**Equus caballus CLUH (clustered mitochondria (cluA/CLU1) homolog)**

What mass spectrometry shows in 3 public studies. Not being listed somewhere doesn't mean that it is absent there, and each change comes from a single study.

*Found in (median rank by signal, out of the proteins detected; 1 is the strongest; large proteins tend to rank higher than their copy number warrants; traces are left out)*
  left ventricle | #760 of 3600 (2 studies, 430 to 1100)
  right atrium | #860 of 3900 (2 studies, 500 to 1200)
  left atrium | #950 of 3100 (3 studies, 500 to 1300)
  right ventricle | #1200 of 4600 (1 study)